== CTDP1 – RNA polymerase II subunit A C-terminal domain phosphatase in Homo sapiens [Q9Y5B0] (entries 1 to 247 of 494) ==

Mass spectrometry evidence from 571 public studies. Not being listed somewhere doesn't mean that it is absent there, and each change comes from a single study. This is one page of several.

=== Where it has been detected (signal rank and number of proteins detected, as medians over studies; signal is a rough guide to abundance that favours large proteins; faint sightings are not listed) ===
• hematopoietic stem cells  rank 70 of 3500 (1 study)
• imBMEP-A cells  rank 120 of 3500 (1 study)
• PANC-1 and stellate cell co-culture  rank 120 of 2200 (1 study)
• A549-ACE2 cells (Homo sapiens with Severe acute respiratory syndrome-related coronavirus)  rank 500 of 5700 (1 study)
• CD8+ CAR-T cells  rank 570 of 6400 (1 study)
• JJN-3 cells  rank 1300 of 8400 (1 study)
• NCI-H929 cells  rank 1300 of 8500 (1 study)
• KBM-7 cells  rank 1300 of 7500 (1 study)
• TEX cells  rank 1300 of 6800 (1 study)
• fibroblasts (Homo sapiens with Human betaherpesvirus 5)  rank 1400 of 6900 (1 study)
• HL-60 cells  rank 1500 of 5500 (4 studies, 1100 to 3500)
• LS180 cells  rank 2200 of 11000 (1 study)
• HaCaT cells  rank 1900 of 8400 (3 studies, 1600 to 3700)
• A549-ACE2 cells (Homo sapiens with Severe acute respiratory syndrome coronavirus 2)  rank 1700 of 6000 (2 studies, 520 to 2800)
• 1BR3-hTERT cells  rank 1800 of 7400 (1 study)
• RC-K8 cells  rank 1900 of 7800 (1 study)
• MEL202 R625G-DEG cells  rank 1900 of 7900 (1 study)
• U1 cells (Homo sapiens with Human immunodeficiency virus 1)  rank 1700 of 6400 (1 study)
• OCI-Ly1 cells  rank 1900 of 7900 (1 study)
• lymphoma cell lines  rank 2100 of 9100 (1 study)
• A549-ACE2 cells  rank 1700 of 6000 (2 studies, 480 to 2900)
• K029A cells  rank 1800 of 6600 (1 study)
• Mast97 cells  rank 2100 of 8700 (1 study)
• SEM cells  rank 2000 of 8100 (1 study)
• EOL-1 cells  rank 1700 of 5900 (1 study)
• THP-1 macrophages (Homo sapiens with Vaccinia virus)  rank 2000 of 7200 (1 study)
• testis  rank 1800 of 5700 (1 study)
• CD34+ hematopoietic stem/progenitor cells  rank 2000 of 7000 (1 study)
• gingival fibroblasts (Homo sapiens with Human alphaherpesvirus 1)  rank 1700 of 5200 (1 study)
• T cells  rank 1600 of 4400 (3 studies, 1400 to 2100)
• MRC-5 cells  rank 1900 of 5900 (1 study)
• MRC-5 cells (Homo sapiens with Simian adenovirus Y25 with Severe acute respiratory syndrome coronavirus 2)  rank 1900 of 5900 (1 study)
• HaCaT cells (Homo sapiens with Human alphaherpesvirus 1)  rank 1900 of 5800 (1 study)
• HCCLM3 cells  rank 1900 of 5800 (1 study)
• naive pluripotent stem cells  rank 1700 of 4300 (1 study)
• OCI-AML5 cells  rank 2000 of 5900 (1 study)
• CD4+CCR6+ T cells  rank 1800 of 5000 (1 study)
• ML-2 cells  rank 2000 of 5800 (1 study)
• HCT-15 cells  rank 2000 of 5900 (2 studies, 1400 to 2600)
• bone marrow plasma cells  rank 2100 of 5900 (1 study)
• iPSC-derived neural cells  rank 2400 of 8300 (1 study)
• tumor  rank 2200 of 6200 (1 study)
• SK-MEL-28 cells  rank 2800 of 11000 (1 study)
• induced pluripotent stem cells  rank 2400 of 7700 (14 studies, middle half 2000 to 3000)
• MFM223 and MDA-MB-231 cells  rank 2300 of 6900 (1 study)
• KG-1 cells  rank 2200 of 6000 (1 study)
• MD55A3 cells  rank 2500 of 7700 (1 study)
• MAST109 cells  rank 2600 of 8700 (1 study)
• EBC-1 cells  rank 2000 of 5000 (2 studies, 1900 to 2100)
• umbilical vein endothelial cells  rank 2200 of 5900 (3 studies, 1300 to 3500)
• PLB-985 cells  rank 2200 of 5900 (1 study)
• naive T cells  rank 2100 of 5400 (1 study)
• T2 cells  rank 2000 of 4700 (1 study)
• JeKo-1 cells  rank 2200 of 5500 (1 study)
• OCI-AML2 cells  rank 2100 of 5200 (2 studies, 1800 to 2400)
• LP-1 cells  rank 2700 of 8100 (1 study)
• LNCaP AI cells  rank 2400 of 6700 (1 study)
• LPS141 cells  rank 2400 of 6600 (1 study)
• trophectoderm-like cells  rank 2800 of 8600 (1 study)
• SIG-M5 cells  rank 2300 of 5800 (1 study)
• HT-1080 cells  rank 2800 of 8500 (2 studies, 2400 to 3100)
• PL-21 cells  rank 2300 of 5700 (1 study)
• H1792 cells  rank 1600 of 2900 (1 study)
• MIA PaCa-2 cells  rank 2400 of 6100 (7 studies, 2100 to 3600)
• hESC-derived organoids  rank 2500 of 7200 (1 study)
• iPSC-derived neurons  rank 2700 of 8100 (3 studies, 2200 to 4800)
• iPSC-derived neuronal cells  rank 2600 of 7600 (1 study)
• LM2 cells  rank 2600 of 7400 (1 study)
• Ishikawa cells  rank 2500 of 6800 (1 study)
• MelJuSo cells  rank 2500 of 6700 (1 study)
• HPNE cells  rank 2200 of 4900 (1 study)
• NB4 cells  rank 2400 of 6000 (1 study)
• MV4-11 cells  rank 2500 of 6300 (6 studies, 1600 to 3300)
• mobilized peripheral blood CD34+ cells  rank 2900 of 8300 (1 study)
• leukemic stem/progenitor cells  rank 2800 of 7800 (1 study)
• Merkel cell carcinoma xenograft tumor (Homo sapiens with Mus musculus)  rank 3300 of 11000 (1 study)
• THP-1 cells (Homo sapiens with Semliki Forest virus)  rank 2200 of 4900 (1 study)
• memory T cells  rank 2400 of 5500 (1 study)
• cancer cell lines  rank 2600 of 6900 (2 studies, 1300 to 4000)
• AML blasts  rank 2400 of 5800 (2 studies, 2000 to 2800)
• THP-1 cells  rank 2500 of 5900 (12 studies, middle half 2200 to 3300)
• urothelial cells  rank 2800 of 7500 (1 study)
• D283 Med cells  rank 3100 of 9600 (1 study)
• HFFF2 cells (Homo sapiens with Human betaherpesvirus 5)  rank 2600 of 6800 (1 study)
• urothelial cells (Homo sapiens with BK polyomavirus)  rank 2800 of 7500 (1 study)
• renal proximal tubular epithelial cells  rank 2800 of 7500 (1 study)
• breast tumor  rank 2600 of 6700 (1 study)
• stem cell-derived cerebral organoids  rank 2400 of 5600 (1 study)
• neutrophils  rank 2000 of 3900 (2 studies, 1300 to 2700)
• Jurkat cells  rank 2700 of 6800 (11 studies, middle half 2200 to 3100)
• iPSC-derived astrocytes  rank 2700 of 6900 (2 studies, 2400 to 3000)
• NALM-6 cells  rank 2900 of 8100 (1 study)
• ME-1 cells  rank 2500 of 5800 (1 study)
• renal proximal tubular epithelial cells (Homo sapiens with BK polyomavirus)  rank 2800 of 7500 (1 study)
• Kasumi-1 cells  rank 2100 of 4200 (3 studies, 1700 to 2400)
• colon cancer cells  rank 2500 of 6100 (1 study)
• HCT116 cells  rank 2600 of 6500 (20 studies, middle half 2300 to 3300)
• KCNR cells  rank 3000 of 8700 (1 study)
• MEG-01 cells  rank 2800 of 7300 (2 studies, 2700 to 2900)
• CHME3 cells  rank 2000 of 3800 (1 study)
• HFFF-TERT fibroblasts (Homo sapiens with Human betaherpesvirus 5)  rank 2700 of 7000 (2 studies, 2600 to 2900)
• T-ALL cells  rank 2300 of 4800 (2 studies, 1100 to 3400)
• RS4;11 cells  rank 2500 of 5800 (1 study)
• cultured cancer cells  rank 3000 of 8300 (1 study)
• HMy2.C1R cells  rank 2900 of 7700 (1 study)
• ovarian clear cell carcinoma cells  rank 2600 of 6100 (1 study)
• EA.hy926 cells  rank 2900 of 7900 (2 studies, 1400 to 4500)
• Caco-2 cells  rank 2800 of 6800 (3 studies, 2200 to 4300)
• vertebra bone marrow  rank 2500 of 5400 (1 study)
• lung  rank 3300 of 9800 (2 studies, 2900 to 3800)
• iPS cells  rank 2800 of 7100 (2 studies, 2700 to 3000)
• MOLM-13 cells  rank 2900 of 7600 (2 studies, 2500 to 3400)
• iPSC-derived cardiac cells  rank 2800 of 6800 (1 study)
• AMO-1 cells  rank 2500 of 5300 (1 study)
• BT-474 cells  rank 2600 of 5800 (4 studies, 2400 to 2800)
• adrenal gland  rank 2700 of 6300 (1 study)
• U2OS cells  rank 2800 of 6700 (11 studies, middle half 1900 to 3600)
• lung adenocarcinoma cells  rank 2900 of 7100 (2 studies, 2700 to 3000)
• A549 cells (Homo sapiens with Simian adenovirus Y25 with Severe acute respiratory syndrome coronavirus 2)  rank 2700 of 6400 (1 study)
• HPAF-II cells  rank 2400 of 4900 (1 study)
• SD-1 cells  rank 2600 of 5700 (1 study)
• peripheral blood AML blasts  rank 2600 of 5500 (1 study)
• U937 cells  rank 2600 of 5800 (5 studies, 1900 to 2800)
• H9 embryonic stem cells  rank 2300 of 4600 (1 study)
• NCI-H292 cells  rank 2700 of 6000 (1 study)
• OPM-2 cells  rank 3100 of 8100 (1 study)
• peripheral blood mononuclear cells  rank 2700 of 6100 (4 studies, 2300 to 3800)
• DLD-1 cells  rank 3100 of 7800 (4 studies, 3000 to 4400)
• Mono-Mac-6 cells  rank 2700 of 6000 (1 study)
• MM.1S cells  rank 2600 of 5600 (8 studies, middle half 1900 to 3300)
• SCC13 cells  rank 2300 of 4400 (1 study)
• HFFF-TERT fibroblasts  rank 2900 of 6900 (2 studies, 2600 to 3300)
• RKO cells  rank 2800 of 6500 (6 studies, 2300 to 3500)
• HFFF-TERT fibroblasts (Homo sapiens with Vaccinia virus)  rank 3000 of 6900 (2 studies, 2600 to 3300)
• monocyte-derived mature dendritic cells  rank 2200 of 3900 (1 study)
• granulosa cells  rank 2600 of 5200 (2 studies, 2300 to 2800)
• A2780 cells  rank 3100 of 7300 (3 studies, 2700 to 3400)
• mesenchymal stem cells  rank 3000 of 6900 (2 studies, 2800 to 3100)
• brain microvascular endothelial cells  rank 2900 of 6500 (2 studies, 2600 to 3200)
• UT-7 cells  rank 2800 of 5900 (1 study)
• SK-MEL-2 cells  rank 2900 of 6600 (1 study)
• pancreatic islets  rank 2500 of 4700 (1 study)
• placenta barrier model  rank 3000 of 7000 (1 study)
• HK-2 cells (Homo sapiens with Severe acute respiratory syndrome coronavirus 2)  rank 2400 of 4300 (1 study)
• medulloblastoma tumor  rank 3300 of 8300 (1 study)
• mammary epithelial and breast cancer cell lines  rank 2400 of 4300 (1 study)
• skin  rank 2600 of 5200 (1 study)
• pluripotent stem cells  rank 2700 of 5600 (1 study)
• SET-2 cells  rank 2800 of 5900 (1 study)
• lentoid bodies  rank 3400 of 8700 (1 study)
• PC-3 cells  rank 3100 of 7200 (6 studies, 2000 to 4200)
• peripheral blood leukemia cells  rank 2800 of 5600 (3 studies, 2100 to 2900)
• HFFF2 cells  rank 3000 of 6700 (1 study)
• MM6 cells  rank 2800 of 5900 (1 study)
• 1321N1 cells  rank 3800 of 11000 (1 study)
• HEL92.1.7 cells  rank 2800 of 5800 (1 study)
• dermal microvascular endothelial cells  rank 3000 of 6700 (2 studies, 2700 to 3400)
• embryoid bodies  rank 3200 of 7200 (1 study)
• iPSC-derived cardiomyocytes  rank 3500 of 8600 (2 studies, 3400 to 3500)
• HEK293A cells  rank 2500 of 4400 (1 study)
• A549 cells  rank 3200 of 7300 (16 studies, middle half 2600 to 3500)
• induced regulatory T cells  rank 2200 of 3500 (1 study)
• embryonic stem cells  rank 3200 of 7200 (5 studies, 2200 to 3500)
• SKM-1 cells  rank 2900 of 6000 (1 study)
• colon  rank 2600 of 4600 (4 studies, 2100 to 4500)
• A549 cells (Homo sapiens with Influenza A virus)  rank 3500 of 8600 (3 studies, 3000 to 4200)
• Ramos cells  rank 2800 of 5500 (4 studies, 2300 to 3100)
• hepatic progenitor cells  rank 2200 of 3400 (1 study)
• chronic lymphocytic leukemia cells  rank 2400 of 4000 (2 studies, 2200 to 2600)
• HFF-1 cells (Homo sapiens with Human betaherpesvirus 5)  rank 2700 of 5100 (1 study)
• trophectoderm stem cells  rank 2100 of 3000 (1 study)
• iPSC-derived retinal pigment epithelium  rank 3300 of 7600 (1 study)
• AML cells  rank 2900 of 5800 (4 studies, 1900 to 3500)
• T24 cells  rank 3400 of 7700 (2 studies, 2300 to 4500)
• intermediate monocytes  rank 2500 of 4100 (1 study)
• LX-2 cells  rank 3300 of 7300 (2 studies, 2800 to 3800)
• U-87 MG cells  rank 3400 of 7900 (2 studies, 1900 to 5000)
• BLM cells  rank 3400 of 7700 (1 study)
• fibroblasts (Homo sapiens with human cytomegalovirus)  rank 3100 of 6600 (1 study)
• fibroblasts  rank 3300 of 7300 (3 studies, 2200 to 4400)
• cultured breast cell line  rank 3200 of 6900 (1 study)
• fibroblasts (Homo sapiens with Murine respirovirus)  rank 3300 of 7300 (1 study)
• GAMG cells  rank 3300 of 7400 (1 study)
• A549 cells (Homo sapiens with Influenza B virus)  rank 2800 of 5300 (1 study)
• BeWo b30 cells  rank 2500 of 4000 (1 study)
• OCI-AML3 cells  rank 2800 of 5200 (2 studies, 2700 to 2900)
• colorectal adenoma  rank 2800 of 5200 (2 studies, 2400 to 3200)
• HepG2 cells  rank 3300 of 7200 (15 studies, middle half 3000 to 4000)
• HFFF-TERT fibroblasts (Homo sapiens with human cytomegalovirus)  rank 3000 of 5800 (1 study)
• A431 cells  rank 3500 of 8000 (2 studies, 3300 to 3700)
• pancreatic cancer cells  rank 3300 of 7000 (2 studies, 2800 to 3800)
• IMR-90 cells  rank 3400 of 7500 (1 study)
• CD4+ CAR-T cells  rank 2800 of 5100 (1 study)
• melanoma  rank 3400 of 7300 (3 studies, 1900 to 3500)
• organotypic epidermis  rank 3200 of 6700 (1 study)
• monocytes  rank 2500 of 3900 (1 study)
• GSC456 glioblastoma stem cells  rank 3300 of 7000 (1 study)
• LS1034 cells  rank 3500 of 7900 (1 study)
• Panc-1 cells  rank 3100 of 6200 (6 studies, 130 to 3400)
• cerebral organoids  rank 3300 of 6800 (3 studies, 3100 to 5000)
• activated CD4+ T cells  rank 2300 of 3400 (1 study)
• colorectal tumor  rank 4000 of 10000 (1 study)
• medulloblastoma  rank 3500 of 7700 (2 studies, 3300 to 3700)
• mature monocyte-derived dendritic cells (Homo sapiens with human herpesvirus 1)  rank 2500 of 3800 (1 study)
• HFF-1 cells  rank 3400 of 7200 (2 studies, 2600 to 4200)
• Hs 578T cells  rank 3000 of 5500 (1 study)
• Burkitt lymphoma tumor  rank 2800 of 4900 (1 study)
• colon organoids  rank 3000 of 5400 (2 studies, 2200 to 3800)
• SK-OV-3 cells  rank 2700 of 4400 (2 studies, 2600 to 2700)
• MDA-MB-231 cells  rank 3300 of 6700 (10 studies, middle half 2600 to 3800)
• MCF7 and T47D cells  rank 3500 of 7400 (1 study)
• colorectal cancer organoids  rank 3200 of 6200 (1 study)
• kidney tubular epithelial cells  rank 3900 of 9200 (1 study)
• ARPE-19 cells  rank 3700 of 8300 (1 study)
• neural progenitor cells  rank 3500 of 7300 (3 studies, 2700 to 3600)
• K562 cells  rank 3400 of 7000 (14 studies, middle half 3100 to 3900)
• UM-UC-3 cells  rank 2900 of 5200 (1 study)
• kidney cortex  rank 2500 of 3600 (2 studies, 600 to 4300)
• A549 cells (Homo sapiens with Severe acute respiratory syndrome coronavirus 2)  rank 3200 of 6000 (2 studies, 3000 to 3300)
• Capan-2 cells  rank 2900 of 4900 (1 study)
• prostate cancer organoids  rank 3500 of 7100 (1 study)
• Hep3B2.1-7 cells  rank 3300 of 6600 (1 study)
• prostate cancer cells  rank 4100 of 9600 (1 study)
• BT-549 cells  rank 3500 of 7000 (3 studies, 2600 to 3800)
• SKOV3-IP1 cells  rank 3300 of 6300 (1 study)
• KM12 cells  rank 3100 of 5500 (2 studies, 2500 to 3700)
• H1299 cells  rank 3600 of 7500 (2 studies, 3400 to 3900)
• CCRF-CEM cells  rank 2500 of 3600 (1 study)
• NCI-H660 cells  rank 4100 of 9500 (1 study)
• SNU-423 cells  rank 3400 of 6600 (1 study)
• NCI-H1568 cells  rank 3600 of 7200 (1 study)
• A-498 cells  rank 3600 of 7400 (1 study)
• cholangiocytes  rank 3700 of 7500 (1 study)
• vertebra  rank 3200 of 5700 (1 study)
• liver sinusoidal endothelial cells  rank 3500 of 6800 (1 study)
• peripheral blood leukocytes  rank 2700 of 4100 (1 study)
• HMC3 cells  rank 3800 of 8200 (1 study)
• patient-derived tumoroids  rank 3400 of 6600 (1 study)
• HEK293T cells  rank 3600 of 7100 (20 studies, middle half 3000 to 4300)
• Ewing sarcoma cells  rank 3600 of 7300 (1 study)
• hepatic stellate cells  rank 3400 of 6400 (1 study)
• blood neutrophils  rank 2900 of 4500 (3 studies, 2800 to 3000)
• Ewing sarcoma xenograft tumors (Homo sapiens with Mus musculus)  rank 3200 of 5600 (1 study)
• esophagus  rank 3300 of 5900 (2 studies, 3200 to 3400)
• PSN1 cells  rank 4000 of 8900 (1 study)
• induced neurons  rank 3700 of 7600 (3 studies, 3100 to 4000)
• cancer-associated fibroblasts  rank 3500 of 6700 (2 studies)